PS 22:6_22:6

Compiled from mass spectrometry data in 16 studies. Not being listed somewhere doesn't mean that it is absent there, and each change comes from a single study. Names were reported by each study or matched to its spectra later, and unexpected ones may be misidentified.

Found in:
• brain (Mus musculus) [3 studies]
• ear skin (Mus musculus) [2 studies]
• basal ganglia (Mus musculus) [2 studies]
• cerebellum (Mus musculus) [2 studies]
• cerebral cortex (Mus musculus) [2 studies]
• hippocampus (Mus musculus) [2 studies]
• hypothalamus (Mus musculus) [2 studies]
• medulla (Mus musculus) [2 studies]
• midbrain (Mus musculus) [2 studies]
• olfactory bulb (Mus musculus) [2 studies]
• pons (Mus musculus) [2 studies]
• thalamus (Mus musculus) [2 studies]
• cerebrum (Mus musculus) [2 studies]
• skeletal muscle (Danio rerio) [1 study]
• hippocampus (Homo sapiens) [1 study]
• MIA PaCa-2 cells (Homo sapiens) [1 study]
• dorsolateral prefrontal cortex (Homo sapiens) [1 study]
• eye (Mus musculus) [1 study]
• skeletal muscle (Mus musculus) [1 study]
• testis (Mus musculus) [1 study]
• retina (Mus musculus) [1 study]
• spinal cord (Mus musculus) [1 study]
• cortex (Mus musculus) [1 study]
• optic tectum (Xenopus laevis) [1 study]

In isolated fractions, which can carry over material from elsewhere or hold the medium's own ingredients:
• skeletal muscle, mitochondria (Mus musculus) [1 study]

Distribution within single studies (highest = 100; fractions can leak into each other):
• Mus musculus: cerebellum 100, medulla 66, midbrain 60, pons 59, down to basal ganglia 23
• Mus musculus: cerebellum 100, midbrain 63, medulla 57, cerebral cortex 53, down to olfactory bulb 28

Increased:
• 16 weeks vs 3 weeks old, in cerebellum of male and female C57BL/6NCrl mice: 1.6x (n=16)
• Fads2 knockout vs wild type, in testis of 8-10 week old male C57BL/6J mice: 2.8x (n=3)

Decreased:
• Spade vs wild type at 10 weeks, in ear skin of mice at 10 weeks of age: 2.5x (n=3)
• Fads2 knockout vs wild type, in skeletal muscle of 8-10 week old male C57BL/6J mice: 1.9x (n=3)

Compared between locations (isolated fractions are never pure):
• cerebellum vs cerebral cortex, both 16 weeks old, in Mus musculus: 3.9x higher (n=16)
• cerebellum vs cerebral cortex, in brain regions of 92-week-old wild-type C57BL/6N mice: 1.8x higher (n=16)
• olfactory bulb vs cerebral cortex, in brain regions of 92-week-old wild-type C57BL/6N mice: 1.5x lower (n=15)